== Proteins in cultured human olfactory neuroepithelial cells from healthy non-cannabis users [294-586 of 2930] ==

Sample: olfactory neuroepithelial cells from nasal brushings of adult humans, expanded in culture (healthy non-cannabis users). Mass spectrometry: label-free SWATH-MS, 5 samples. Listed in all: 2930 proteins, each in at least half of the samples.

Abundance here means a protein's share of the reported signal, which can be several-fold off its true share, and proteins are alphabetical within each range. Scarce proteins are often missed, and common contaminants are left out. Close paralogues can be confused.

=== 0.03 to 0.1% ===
{"Gene": "ABHD16A", "Protein id": "O95870", "Name": "Phosphatidylserine lipase ABHD16A"}
{"Gene": "ACAT1", "Protein id": "P24752", "Name": "Acetyl-CoA acetyltransferase, mitochondrial"}
{"Gene": "ACOT7", "Protein id": "O00154", "Name": "Cytosolic acyl coenzyme A thioester hydrolase"}
{"Gene": "ADH5", "Protein id": "P11766", "Name": "Alcohol dehydrogenase class-3"}
{"Gene": "ADSS2", "Protein id": "P30520", "Name": "Adenylosuccinate synthetase isozyme 2"}
{"Gene": "AIMP1", "Protein id": "Q12904", "Name": "Aminoacyl tRNA synthase complex-interacting multifunctional protein 1"}
{"Gene": "AK1", "Protein id": "Q5T9B7", "Name": "Adenylate kinase isoenzyme 1"}
{"Gene": "AK2", "Protein id": "P54819", "Name": "Adenylate kinase 2, mitochondrial"}
{"Gene": "AKR1A1", "Protein id": "P14550", "Name": "Aldo-keto reductase family 1 member A1"}
{"Gene": "ALDH1B1", "Protein id": "P30837", "Name": "Aldehyde dehydrogenase X, mitochondrial"}
{"Gene": "ALDH7A1", "Protein id": "A0A1B0GW77", "Name": "Alpha-aminoadipic semialdehyde dehydrogenase"}
{"Gene": "ALDH9A1", "Protein id": "P49189", "Name": "4-trimethylaminobutyraldehyde dehydrogenase"}
{"Gene": "ANKFY1", "Protein id": "Q9P2R3", "Name": "Rabankyrin-5"}
{"Gene": "ANXA11", "Protein id": "P50995", "Name": "Annexin A11"}
{"Gene": "ANXA4", "Protein id": "P09525", "Name": "Annexin A4"}
{"Gene": "AP2A1", "Protein id": "O95782", "Name": "AP-2 complex subunit alpha-1"}
{"Gene": "APEH", "Protein id": "C9JIF9", "Name": "Acylamino-acid-releasing enzyme"}
{"Gene": "APMAP", "Protein id": "Q9HDC9", "Name": "Adipocyte plasma membrane-associated protein"}
{"Gene": "APRT", "Protein id": "P07741", "Name": "Adenine phosphoribosyltransferase"}
{"Gene": "ARCN1", "Protein id": "B0YIW6", "Name": "Archain 1, isoform CRA_a"}
{"Gene": "ARF4", "Protein id": "P18085", "Name": "ADP-ribosylation factor 4"}
{"Gene": "ARF6", "Protein id": "P62330", "Name": "ADP-ribosylation factor 6"}
{"Gene": "ARHGAP1", "Protein id": "Q07960", "Name": "Rho GTPase-activating protein 1"}
{"Gene": "ARMC9", "Protein id": "Q7Z3E5", "Name": "LisH domain-containing protein ARMC9"}
{"Gene": "ASNA1", "Protein id": "A0A087WXS7", "Name": ""}
{"Gene": "ASNS", "Protein id": "P08243", "Name": "Asparagine synthetase [glutamine-hydrolyzing]"}
{"Gene": "ASPH", "Protein id": "Q12797", "Name": "Aspartyl/asparaginyl beta-hydroxylase"}
{"Gene": "ATIC", "Protein id": "P31939", "Name": "Bifunctional purine biosynthesis protein ATIC"}
{"Gene": "ATL3", "Protein id": "Q6DD88", "Name": "Atlastin-3"}
{"Gene": "ATP1A1", "Protein id": "P05023", "Name": "Sodium/potassium-transporting ATPase subunit alpha-1"}
{"Gene": "ATP1B3", "Protein id": "P54709", "Name": "Sodium/potassium-transporting ATPase subunit beta-3"}
{"Gene": "ATP2A2", "Protein id": "P16615", "Name": "Sarcoplasmic/endoplasmic reticulum calcium ATPase 2"}
{"Gene": "ATP2B4", "Protein id": "P23634", "Name": "Plasma membrane calcium-transporting ATPase 4"}
{"Gene": "ATP5F1C", "Protein id": "P36542", "Name": "ATP synthase F(1) complex subunit gamma, mitochondrial"}
{"Gene": "ATP5ME", "Protein id": "P56385", "Name": "ATP synthase F(0) complex subunit e, mitochondrial"}
{"Gene": "ATP5MG", "Protein id": "O75964", "Name": "ATP synthase F(0) complex subunit g, mitochondrial"}
{"Gene": "ATP5PD", "Protein id": "O75947", "Name": "ATP synthase peripheral stalk subunit d, mitochondrial"}
{"Gene": "BANF1", "Protein id": "O75531", "Name": "Barrier-to-autointegration factor"}
{"Gene": "BSG", "Protein id": "P35613", "Name": "Basigin"}
{"Gene": "BTF3", "Protein id": "P20290", "Name": "Transcription factor BTF3"}
{"Gene": "CAP2", "Protein id": "P40123", "Name": "Adenylyl cyclase-associated protein 2"}
{"Gene": "CAPG", "Protein id": "P40121", "Name": "Macrophage-capping protein"}
{"Gene": "CAPZA1", "Protein id": "P52907", "Name": "F-actin-capping protein subunit alpha-1"}
{"Gene": "CAVIN3", "Protein id": "Q969G5", "Name": "Caveolae-associated protein 3"}
{"Gene": "CCT5", "Protein id": "P48643", "Name": "T-complex protein 1 subunit epsilon"}
{"Gene": "CCT7", "Protein id": "Q99832", "Name": "T-complex protein 1 subunit eta"}
{"Gene": "CDC37", "Protein id": "Q16543", "Name": "Hsp90 co-chaperone Cdc37"}
{"Gene": "CDC42", "Protein id": "P60953", "Name": "Cell division control protein 42 homolog"}
{"Gene": "CLTC", "Protein id": "Q00610", "Name": "Clathrin heavy chain 1"}
{"Gene": "COL12A1", "Protein id": "D6RGG3", "Name": "Collagen alpha-1(XII) chain"}
{"Gene": "COL6A2", "Protein id": "P12110", "Name": "Collagen alpha-2(VI) chain"}
{"Gene": "COL6A3", "Protein id": "P12111", "Name": "Collagen alpha-3(VI) chain"}
{"Gene": "COMT", "Protein id": "P21964", "Name": "Catechol O-methyltransferase"}
{"Gene": "COPA", "Protein id": "P53621", "Name": "Coatomer subunit alpha"}
{"Gene": "COPB1", "Protein id": "P53618", "Name": "Coatomer subunit beta"}
{"Gene": "COPE", "Protein id": "O14579", "Name": "Coatomer subunit epsilon"}
{"Gene": "COPG1", "Protein id": "Q9Y678", "Name": "Coatomer subunit gamma-1"}
{"Gene": "COPZ1", "Protein id": "F8VVA7", "Name": "Coatomer subunit zeta-1"}
{"Gene": "COX5B", "Protein id": "P10606", "Name": "Cytochrome c oxidase subunit 5B, mitochondrial"}
{"Gene": "CPNE1", "Protein id": "B0QZ18", "Name": "Copine-1"}
{"Gene": "CRTAP", "Protein id": "O75718", "Name": "Cartilage-associated protein"}
{"Gene": "CSRP1", "Protein id": "P21291", "Name": "Cysteine and glycine-rich protein 1"}
{"Gene": "CTNNB1", "Protein id": "A0A2R8Y5A3", "Name": "Catenin beta-1"}
{"Gene": "CTPS1", "Protein id": "P17812", "Name": "CTP synthase 1"}
{"Gene": "CTSD", "Protein id": "A0A1B0GWE8", "Name": "Cathepsin D"}
{"Gene": "CTTN", "Protein id": "Q14247", "Name": "Src substrate cortactin"}
{"Gene": "DARS1", "Protein id": "P14868", "Name": "Aspartate--tRNA ligase, cytoplasmic"}
{"Gene": "DBN1", "Protein id": "Q16643", "Name": "Drebrin"}
{"Gene": "DCTN2", "Protein id": "Q13561", "Name": "Dynactin subunit 2"}
{"Gene": "DDT", "Protein id": "J3KQ18", "Name": "D-dopachrome decarboxylase"}
{"Gene": "DEK", "Protein id": "P35659", "Name": "Protein DEK"}
{"Gene": "DHX9", "Protein id": "Q08211", "Name": "ATP-dependent RNA helicase A"}
{"Gene": "DLD", "Protein id": "P09622", "Name": "Dihydrolipoyl dehydrogenase, mitochondrial"}
{"Gene": "DLST", "Protein id": "P36957", "Name": "Dihydrolipoyllysine-residue succinyltransferase component of 2-oxoglutarate dehydrogenase complex, mitochondrial"}
{"Gene": "DPYSL3", "Protein id": "Q14195", "Name": "Dihydropyrimidinase-related protein 3"}
{"Gene": "DTYMK", "Protein id": "P23919", "Name": "Thymidylate kinase"}
{"Gene": "DYNC1H1", "Protein id": "Q14204", "Name": "Cytoplasmic dynein 1 heavy chain 1"}
{"Gene": "EHD1", "Protein id": "A0A024R571", "Name": "EH domain-containing protein 1"}
{"Gene": "EIF2S1", "Protein id": "P05198", "Name": "Eukaryotic translation initiation factor 2 subunit 1"}
{"Gene": "EIF2S3", "Protein id": "P41091", "Name": "Eukaryotic translation initiation factor 2 subunit 3"}
{"Gene": "EIF3C", "Protein id": "Q99613", "Name": "Eukaryotic translation initiation factor 3 subunit C"}
{"Gene": "EIF3F", "Protein id": "O00303", "Name": "Eukaryotic translation initiation factor 3 subunit F"}
{"Gene": "EIF3I", "Protein id": "Q13347", "Name": "Eukaryotic translation initiation factor 3 subunit I"}
{"Gene": "EIF4H", "Protein id": "Q15056", "Name": "Eukaryotic translation initiation factor 4H"}
{"Gene": "EIF6", "Protein id": "P56537", "Name": "Eukaryotic translation initiation factor 6"}
{"Gene": "ELAVL1", "Protein id": "Q15717", "Name": "ELAV-like protein 1"}
{"Gene": "EPRS1", "Protein id": "P07814", "Name": "Bifunctional glutamate/proline--tRNA ligase"}
{"Gene": "ERP44", "Protein id": "Q9BS26", "Name": "Endoplasmic reticulum resident protein 44"}
{"Gene": "ETFA", "Protein id": "P13804", "Name": "Electron transfer flavoprotein subunit alpha, mitochondrial"}
{"Gene": "ETHE1", "Protein id": "O95571", "Name": "Persulfide dioxygenase ETHE1, mitochondrial"}
{"Gene": "FAM114A1", "Protein id": "Q8IWE2", "Name": "Protein NOXP20"}
{"Gene": "FBL", "Protein id": "P22087", "Name": "rRNA 2'-O-methyltransferase fibrillarin"}
{"Gene": "FDPS", "Protein id": "P14324", "Name": "Farnesyl pyrophosphate synthase"}
{"Gene": "FERMT2", "Protein id": "Q96AC1", "Name": "Fermitin family homolog 2"}
{"Gene": "FUBP1", "Protein id": "Q96AE4", "Name": "Far upstream element-binding protein 1"}
{"Gene": "FUS", "Protein id": "P35637", "Name": "RNA-binding protein FUS"}
{"Gene": "G3BP1", "Protein id": "Q13283", "Name": "Ras GTPase-activating protein-binding protein 1"}
{"Gene": "G6PD", "Protein id": "P11413", "Name": "Glucose-6-phosphate 1-dehydrogenase"}
{"Gene": "GBA1", "Protein id": "P04062", "Name": "Lysosomal acid glucosylceramidase"}
{"Gene": "GBE1", "Protein id": "Q04446", "Name": "1,4-alpha-glucan-branching enzyme"}
{"Gene": "GDI1", "Protein id": "P31150", "Name": "Rab GDP dissociation inhibitor alpha"}
{"Gene": "GLS", "Protein id": "O94925", "Name": "Glutaminase kidney isoform, mitochondrial"}
{"Gene": "GOT1", "Protein id": "P17174", "Name": "Aspartate aminotransferase, cytoplasmic"}
{"Gene": "GSTM3", "Protein id": "P21266", "Name": "Glutathione S-transferase Mu 3"}
{"Gene": "H2AC18", "Protein id": "Q6FI13", "Name": "Histone H2A type 2-A"}
{"Gene": "HADH", "Protein id": "Q16836", "Name": "Hydroxyacyl-coenzyme A dehydrogenase, mitochondrial"}
{"Gene": "HADHA", "Protein id": "P40939", "Name": "Trifunctional enzyme subunit alpha, mitochondrial"}
{"Gene": "HADHB", "Protein id": "P55084", "Name": "Trifunctional enzyme subunit beta, mitochondrial"}
{"Gene": "HDGF", "Protein id": "P51858", "Name": "Hepatoma-derived growth factor"}
{"Gene": "HEXB", "Protein id": "P07686", "Name": "Beta-hexosaminidase subunit beta"}
{"Gene": "HINT1", "Protein id": "P49773", "Name": "Adenosine 5'-monophosphoramidase HINT1"}
{"Gene": "HK1", "Protein id": "P19367", "Name": "Hexokinase-1"}
{"Gene": "HNRNPAB", "Protein id": "D6RD18", "Name": "Heterogeneous nuclear ribonucleoprotein A/B"}
{"Gene": "HNRNPD", "Protein id": "Q14103", "Name": "Heterogeneous nuclear ribonucleoprotein D0"}
{"Gene": "HNRNPH1", "Protein id": "G8JLB6", "Name": "Heterogeneous nuclear ribonucleoprotein H"}
{"Gene": "HNRNPH3", "Protein id": "P31942", "Name": "Heterogeneous nuclear ribonucleoprotein H3"}
{"Gene": "HNRNPK", "Protein id": "P61978", "Name": "Heterogeneous nuclear ribonucleoprotein K"}
{"Gene": "HNRNPUL2", "Protein id": "Q1KMD3", "Name": "Heterogeneous nuclear ribonucleoprotein U-like protein 2"}
{"Gene": "HP1BP3", "Protein id": "Q5SSJ5", "Name": "Heterochromatin protein 1-binding protein 3"}
{"Gene": "HSD17B4", "Protein id": "P51659", "Name": "Peroxisomal multifunctional enzyme type 2"}
{"Gene": "HSPA4", "Protein id": "P34932", "Name": "Heat shock 70 kDa protein 4"}
{"Gene": "HSPH1", "Protein id": "Q92598", "Name": "Heat shock protein 105 kDa"}
{"Gene": "IDH1", "Protein id": "O75874", "Name": "Isocitrate dehydrogenase [NADP] cytoplasmic"}
{"Gene": "IKBIP", "Protein id": "Q70UQ0", "Name": "Inhibitor of nuclear factor kappa-B kinase-interacting protein"}
{"Gene": "ILF2", "Protein id": "Q12905", "Name": "Interleukin enhancer-binding factor 2"}
{"Gene": "IPO5", "Protein id": "O00410", "Name": "Importin-5"}
{"Gene": "ITGA3", "Protein id": "P26006", "Name": "Integrin alpha-3"}
{"Gene": "ITGA5", "Protein id": "P08648", "Name": "Integrin alpha-5"}
{"Gene": "KARS1", "Protein id": "Q15046", "Name": "Lysine--tRNA ligase"}
{"Gene": "KIF1BP", "Protein id": "A0A1B0GUA3", "Name": "KIF1-binding protein"}
{"Gene": "KIF5B", "Protein id": "P33176", "Name": "Kinesin-1 heavy chain"}
{"Gene": "LAMP1", "Protein id": "P11279", "Name": "Lysosome-associated membrane glycoprotein 1"}
{"Gene": "LAP3", "Protein id": "P28838", "Name": "Cytosol aminopeptidase"}
{"Gene": "LARS1", "Protein id": "Q9P2J5", "Name": "Leucine--tRNA ligase, cytoplasmic"}
{"Gene": "LGALS3", "Protein id": "P17931", "Name": "Galectin-3"}
{"Gene": "LIMA1", "Protein id": "Q9UHB6", "Name": "LIM domain and actin-binding protein 1"}
{"Gene": "MACROH2A1", "Protein id": "O75367", "Name": "Core histone macro-H2A.1"}
{"Gene": "ME1", "Protein id": "P48163", "Name": "NADP-dependent malic enzyme"}
{"Gene": "MMP14", "Protein id": "P50281", "Name": "Matrix metalloproteinase-14"}
{"Gene": "MORF4L2", "Protein id": "Q15014", "Name": "Mortality factor 4-like protein 2"}
{"Gene": "MTAP", "Protein id": "B4DUC8", "Name": "S-methyl-5'-thioadenosine phosphorylase"}
{"Gene": "MTHFD1", "Protein id": "P11586", "Name": "C-1-tetrahydrofolate synthase, cytoplasmic"}
{"Gene": "MYDGF", "Protein id": "Q969H8", "Name": "Myeloid-derived growth factor"}
{"Gene": "MYL9", "Protein id": "P24844", "Name": "Myosin regulatory light polypeptide 9"}
{"Gene": "MYO1C", "Protein id": "O00159", "Name": "Unconventional myosin-Ic"}
{"Gene": "MYOF", "Protein id": "Q9NZM1", "Name": "Myoferlin"}
{"Gene": "NACA", "Protein id": "E9PAV3", "Name": "Nascent polypeptide-associated complex subunit alpha, muscle-specific form"}
{"Gene": "NAGK", "Protein id": "Q9UJ70", "Name": "N-acetyl-D-glucosamine kinase"}
{"Gene": "NAP1L4", "Protein id": "Q99733", "Name": "Nucleosome assembly protein 1-like 4"}
{"Gene": "NAPA", "Protein id": "P54920", "Name": "Alpha-soluble NSF attachment protein"}
{"Gene": "NARS1", "Protein id": "O43776", "Name": "Asparagine--tRNA ligase, cytoplasmic"}
{"Gene": "NES", "Protein id": "P48681", "Name": "Nestin"}
{"Gene": "NNT", "Protein id": "Q13423", "Name": "NAD(P) transhydrogenase, mitochondrial"}
{"Gene": "NPC1", "Protein id": "O15118", "Name": "NPC intracellular cholesterol transporter 1"}
{"Gene": "NPEPPS", "Protein id": "E9PLK3", "Name": "Aminopeptidase"}
{"Gene": "NSF", "Protein id": "I3L0N3", "Name": "Vesicle-fusing ATPase"}
{"Gene": "NT5E", "Protein id": "P21589", "Name": "5'-nucleotidase"}
{"Gene": "NUTF2", "Protein id": "P61970", "Name": "Nuclear transport factor 2"}
{"Gene": "OAT", "Protein id": "P04181", "Name": "Ornithine aminotransferase, mitochondrial"}
{"Gene": "OLA1", "Protein id": "Q9NTK5", "Name": "Obg-like ATPase 1"}
{"Gene": "P3H1", "Protein id": "Q32P28", "Name": "Prolyl 3-hydroxylase 1"}
{"Gene": "P4HA1", "Protein id": "P13674", "Name": "Prolyl 4-hydroxylase subunit alpha-1"}
{"Gene": "PAICS", "Protein id": "P22234", "Name": "Bifunctional phosphoribosylaminoimidazole carboxylase/phosphoribosylaminoimidazole succinocarboxamide synthetase"}
{"Gene": "PALLD", "Protein id": "Q8WX93", "Name": "Palladin"}
{"Gene": "PARK7", "Protein id": "Q99497", "Name": "Parkinson disease protein 7"}
{"Gene": "PARP1", "Protein id": "P09874", "Name": "Poly [ADP-ribose] polymerase 1"}
{"Gene": "PARVA", "Protein id": "Q9NVD7", "Name": "Alpha-parvin"}
{"Gene": "PCK2", "Protein id": "Q16822", "Name": "Phosphoenolpyruvate carboxykinase [GTP], mitochondrial"}
{"Gene": "PCYOX1", "Protein id": "Q9UHG3", "Name": "Prenylcysteine oxidase 1"}
{"Gene": "PDCD6IP", "Protein id": "Q8WUM4", "Name": "Programmed cell death 6-interacting protein"}
{"Gene": "PDGFRB", "Protein id": "P09619", "Name": "Platelet-derived growth factor receptor beta"}
{"Gene": "PDHA1", "Protein id": "P08559", "Name": "Pyruvate dehydrogenase E1 component subunit alpha, somatic form, mitochondrial"}
{"Gene": "PDHB", "Protein id": "P11177", "Name": "Pyruvate dehydrogenase E1 component subunit beta, mitochondrial"}
{"Gene": "PDLIM1", "Protein id": "O00151", "Name": "PDZ and LIM domain protein 1"}
{"Gene": "PDLIM4", "Protein id": "P50479", "Name": "PDZ and LIM domain protein 4"}
{"Gene": "PGRMC1", "Protein id": "O00264", "Name": "Membrane-associated progesterone receptor component 1"}
{"Gene": "PGRMC2", "Protein id": "O15173", "Name": "Membrane-associated progesterone receptor component 2"}
{"Gene": "PHB1", "Protein id": "P35232", "Name": "Prohibitin 1"}
{"Gene": "PHF3", "Protein id": "Q92576", "Name": "PHD finger protein 3"}
{"Gene": "PLEC", "Protein id": "Q15149", "Name": "Plectin"}
{"Gene": "PNP", "Protein id": "P00491", "Name": "Purine nucleoside phosphorylase"}
{"Gene": "PPA1", "Protein id": "Q15181", "Name": "Inorganic pyrophosphatase"}
{"Gene": "PPIE", "Protein id": "Q9UNP9", "Name": "Peptidyl-prolyl cis-trans isomerase E"}
{"Gene": "PPP1R7", "Protein id": "Q15435", "Name": "Protein phosphatase 1 regulatory subunit 7"}
{"Gene": "PRDX4", "Protein id": "Q13162", "Name": "Peroxiredoxin-4"}
{"Gene": "PRKAR1A", "Protein id": "P10644", "Name": "cAMP-dependent protein kinase type I-alpha regulatory subunit"}
{"Gene": "PRMT1", "Protein id": "E9PKG1", "Name": "Protein arginine N-methyltransferase 1"}
{"Gene": "PRPF19", "Protein id": "Q9UMS4", "Name": "Pre-mRNA-processing factor 19"}
{"Gene": "PSAP", "Protein id": "P07602", "Name": "Prosaposin"}
{"Gene": "PSMA2", "Protein id": "A0A024RA52", "Name": "Proteasome subunit alpha type"}
{"Gene": "PSMA3", "Protein id": "P25788", "Name": "Proteasome subunit alpha type-3"}
{"Gene": "PSMA6", "Protein id": "P60900", "Name": "Proteasome subunit alpha type-6"}
{"Gene": "PSMA7", "Protein id": "O14818", "Name": "Proteasome subunit alpha type-7"}
{"Gene": "PSMB2", "Protein id": "P49721", "Name": "Proteasome subunit beta type-2"}
{"Gene": "PSMB4", "Protein id": "P28070", "Name": "Proteasome subunit beta type-4"}
{"Gene": "PSMB5", "Protein id": "P28074", "Name": "Proteasome subunit beta type-5"}
{"Gene": "PSMC1", "Protein id": "P62191", "Name": "26S proteasome regulatory subunit 4"}
{"Gene": "PSMC2", "Protein id": "P35998", "Name": "26S proteasome regulatory subunit 7"}
{"Gene": "PSMC3", "Protein id": "R4GNH3", "Name": "26S proteasome regulatory subunit 6A"}
{"Gene": "PSMC4", "Protein id": "P43686", "Name": "26S proteasome regulatory subunit 6B"}
{"Gene": "PSMC6", "Protein id": "A0A087X2I1", "Name": "26S proteasome regulatory subunit 10B"}
{"Gene": "PSMD1", "Protein id": "Q99460", "Name": "26S proteasome non-ATPase regulatory subunit 1"}
{"Gene": "PSMD11", "Protein id": "O00231", "Name": "26S proteasome non-ATPase regulatory subunit 11"}
{"Gene": "PSMD13", "Protein id": "Q9UNM6", "Name": "26S proteasome non-ATPase regulatory subunit 13"}
{"Gene": "PSMD14", "Protein id": "O00487", "Name": "26S proteasome non-ATPase regulatory subunit 14"}
{"Gene": "PSMD2", "Protein id": "Q13200", "Name": "26S proteasome non-ATPase regulatory subunit 2"}
{"Gene": "PSMD4", "Protein id": "P55036", "Name": "26S proteasome non-ATPase regulatory subunit 4"}
{"Gene": "PSME1", "Protein id": "Q06323", "Name": "Proteasome activator complex subunit 1"}
{"Gene": "PSME2", "Protein id": "A0A087X1Z3", "Name": "Proteasome activator complex subunit 2"}
{"Gene": "PTK7", "Protein id": "Q13308", "Name": "Inactive tyrosine-protein kinase 7"}
{"Gene": "PTMA", "Protein id": "B8ZZW7", "Name": "Prothymosin alpha"}
{"Gene": "PYGB", "Protein id": "P11216", "Name": "Glycogen phosphorylase, brain form"}
{"Gene": "RAB10", "Protein id": "P61026", "Name": "Ras-related protein Rab-10"}
{"Gene": "RAB14", "Protein id": "P61106", "Name": "Ras-related protein Rab-14"}
{"Gene": "RAB1A", "Protein id": "P62820", "Name": "Ras-related protein Rab-1A"}
{"Gene": "RAC1", "Protein id": "P63000", "Name": "Ras-related C3 botulinum toxin substrate 1"}
{"Gene": "RAD23B", "Protein id": "P54727", "Name": "UV excision repair protein RAD23 homolog B"}
{"Gene": "RANBP1", "Protein id": "P43487", "Name": "Ran-specific GTPase-activating protein"}
{"Gene": "RAP1GDS1", "Protein id": "P52306", "Name": "Rap1 GTPase-GDP dissociation stimulator 1"}
{"Gene": "RNPEP", "Protein id": "Q9H4A4", "Name": "Aminopeptidase B"}
{"Gene": "RPL10A", "Protein id": "P62906", "Name": "Large ribosomal subunit protein uL1"}
{"Gene": "RPL14", "Protein id": "P50914", "Name": "Large ribosomal subunit protein eL14"}
{"Gene": "RPL21", "Protein id": "P46778", "Name": "Large ribosomal subunit protein eL21"}
{"Gene": "RPL23", "Protein id": "P62829", "Name": "Large ribosomal subunit protein uL14"}
{"Gene": "RPL30", "Protein id": "E5RI99", "Name": "60S ribosomal protein L30"}
{"Gene": "RPL32", "Protein id": "F8W727", "Name": "60S ribosomal protein L32"}
{"Gene": "RPL36", "Protein id": "Q9Y3U8", "Name": "Large ribosomal subunit protein eL36"}
{"Gene": "RPLP0", "Protein id": "P05388", "Name": "Large ribosomal subunit protein uL10"}
{"Gene": "RPS13", "Protein id": "P62277", "Name": "Small ribosomal subunit protein uS15"}
{"Gene": "RPS15", "Protein id": "K7ELC2", "Name": "40S ribosomal protein S15"}
{"Gene": "RPS26", "Protein id": "P62854", "Name": "Small ribosomal subunit protein eS26"}
{"Gene": "RPS29", "Protein id": "P62273", "Name": "Small ribosomal subunit protein uS14"}
{"Gene": "RPS5", "Protein id": "P46782", "Name": "Small ribosomal subunit protein uS7"}
{"Gene": "RSU1", "Protein id": "Q15404", "Name": "Ras suppressor protein 1"}
{"Gene": "RTCB", "Protein id": "Q9Y3I0", "Name": "RNA-splicing ligase RtcB homolog"}
{"Gene": "RUVBL1", "Protein id": "Q9Y265", "Name": "RuvB-like 1"}
{"Gene": "SARS1", "Protein id": "P49591", "Name": "Serine--tRNA ligase, cytoplasmic"}
{"Gene": "SDCBP", "Protein id": "O00560", "Name": "Syntenin-1"}
{"Gene": "SEC23A", "Protein id": "Q15436", "Name": "Protein transport protein Sec23A"}
{"Gene": "SEC24D", "Protein id": "O94855", "Name": "Protein transport protein Sec24D"}
{"Gene": "SEPTIN7", "Protein id": "Q16181", "Name": "Septin-7"}
{"Gene": "SF3B1", "Protein id": "O75533", "Name": "Splicing factor 3B subunit 1"}
{"Gene": "SH3BGRL", "Protein id": "O75368", "Name": "Adapter SH3BGRL"}
{"Gene": "SHMT2", "Protein id": "P34897", "Name": "Serine hydroxymethyltransferase, mitochondrial"}
{"Gene": "SLC3A2", "Protein id": "P08195", "Name": "Amino acid transporter heavy chain SLC3A2"}
{"Gene": "SNX3", "Protein id": "O60493", "Name": "Sorting nexin-3"}
{"Gene": "SOD1", "Protein id": "P00441", "Name": "Superoxide dismutase [Cu-Zn]"}
{"Gene": "SOD2", "Protein id": "P04179", "Name": "Superoxide dismutase [Mn], mitochondrial"}
{"Gene": "SPARC", "Protein id": "P09486", "Name": "SPARC"}
{"Gene": "SQSTM1", "Protein id": "Q13501", "Name": "Sequestosome-1"}
{"Gene": "SRM", "Protein id": "P19623", "Name": "Spermidine synthase"}
{"Gene": "SRP72", "Protein id": "O76094", "Name": "Signal recognition particle subunit SRP72"}
{"Gene": "SRPRA", "Protein id": "P08240", "Name": "Signal recognition particle receptor subunit alpha"}
{"Gene": "SRPRB", "Protein id": "Q9Y5M8", "Name": "Signal recognition particle receptor subunit beta"}
{"Gene": "SRSF1", "Protein id": "J3KTL2", "Name": "Serine/arginine-rich-splicing factor 1"}
{"Gene": "SSR4", "Protein id": "P51571", "Name": "Translocon-associated protein subunit delta"}
{"Gene": "ST13", "Protein id": "P50502", "Name": "Hsc70-interacting protein"}
{"Gene": "STAT1", "Protein id": "P42224", "Name": "Signal transducer and activator of transcription 1-alpha/beta"}
{"Gene": "STIP1", "Protein id": "P31948", "Name": "Stress-induced-phosphoprotein 1"}
{"Gene": "STRAP", "Protein id": "Q9Y3F4", "Name": "Serine-threonine kinase receptor-associated protein"}
{"Gene": "STT3A", "Protein id": "P46977", "Name": "Dolichyl-diphosphooligosaccharide--protein glycosyltransferase subunit STT3A"}
{"Gene": "SUB1", "Protein id": "P53999", "Name": "Activated RNA polymerase II transcriptional coactivator p15"}
{"Gene": "SURF4", "Protein id": "Q5T8U5", "Name": "Surfeit 4"}
{"Gene": "TALDO1", "Protein id": "P37837", "Name": "Transaldolase"}
{"Gene": "TBCA", "Protein id": "E5RIW3", "Name": "Tubulin-specific chaperone A"}
{"Gene": "TFRC", "Protein id": "P02786", "Name": "Transferrin receptor protein 1"}
{"Gene": "TGFB1I1", "Protein id": "O43294", "Name": "Transforming growth factor beta-1-induced transcript 1 protein"}
{"Gene": "TGM2", "Protein id": "P21980", "Name": "Protein-glutamine gamma-glutamyltransferase 2"}
{"Gene": "TMOD3", "Protein id": "Q9NYL9", "Name": "Tropomodulin-3"}
{"Gene": "TNKS1BP1", "Protein id": "Q9C0C2", "Name": "182 kDa tankyrase-1-binding protein"}
{"Gene": "TPD52L2", "Protein id": "O43399", "Name": "Tumor protein D54"}
{"Gene": "TRIM28", "Protein id": "Q13263", "Name": "Transcription intermediary factor 1-beta"}
{"Gene": "TUBB3", "Protein id": "Q13509", "Name": "Tubulin beta-3 chain"}
{"Gene": "TUFM", "Protein id": "P49411", "Name": "Elongation factor Tu, mitochondrial"}
{"Gene": "TWF2", "Protein id": "Q6IBS0", "Name": "Twinfilin-2"}
{"Gene": "TXN", "Protein id": "P10599", "Name": "Thioredoxin"}
{"Gene": "TXNDC17", "Protein id": "Q9BRA2", "Name": "Thioredoxin domain-containing protein 17"}
{"Gene": "UAP1", "Protein id": "Q16222", "Name": "UDP-N-acetylhexosamine pyrophosphorylase"}
{"Gene": "UBAP2L", "Protein id": "Q14157", "Name": "Ubiquitin-associated protein 2-like"}
{"Gene": "UBE2N", "Protein id": "P61088", "Name": "Ubiquitin-conjugating enzyme E2 N"}
{"Gene": "UCHL1", "Protein id": "P09936", "Name": "Ubiquitin carboxyl-terminal hydrolase isozyme L1"}
{"Gene": "UQCRC1", "Protein id": "P31930", "Name": "Cytochrome b-c1 complex subunit 1, mitochondrial"}
{"Gene": "USP5", "Protein id": "P45974", "Name": "Ubiquitin carboxyl-terminal hydrolase 5"}
{"Gene": "VARS1", "Protein id": "P26640", "Name": "Valine--tRNA ligase"}
{"Gene": "VDAC3", "Protein id": "Q9Y277", "Name": "Non-selective voltage-gated ion channel VDAC3"}
{"Gene": "VPS26A", "Protein id": "O75436", "Name": "Vacuolar protein sorting-associated protein 26A"}
{"Gene": "WDR1", "Protein id": "O75083", "Name": "WD repeat-containing protein 1"}
{"Gene": "XRCC5", "Protein id": "P13010", "Name": "X-ray repair cross-complementing protein 5"}
{"Gene": "XRCC6", "Protein id": "P12956", "Name": "X-ray repair cross-complementing protein 6"}
{"Gene": "YARS1", "Protein id": "P54577", "Name": "Tyrosine--tRNA ligase, cytoplasmic"}
{"Gene": "YBX1", "Protein id": "H0Y449", "Name": "Nuclease-sensitive element-binding protein 1"}
{"Gene": "YWHAE", "Protein id": "P62258", "Name": "14-3-3 protein epsilon"}
{"Gene": "YWHAH", "Protein id": "Q04917", "Name": "14-3-3 protein eta"}